Small archaeal modifier protein 2 (samp2) in Pyrococcus furiosus

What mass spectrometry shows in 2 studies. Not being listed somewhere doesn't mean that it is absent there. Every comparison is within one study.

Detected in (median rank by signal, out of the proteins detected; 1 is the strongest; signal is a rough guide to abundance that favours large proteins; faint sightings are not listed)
* cultured cells: rank 450 of 720 (1 study)

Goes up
* severe heat shock (2 h) vs control [Pyrococcus furiosus DSM 3638 cells]: 1.6x (n=2)
* severe heat shock (3 h) vs control [Pyrococcus furiosus DSM 3638 cells]: 1.5x (n=2)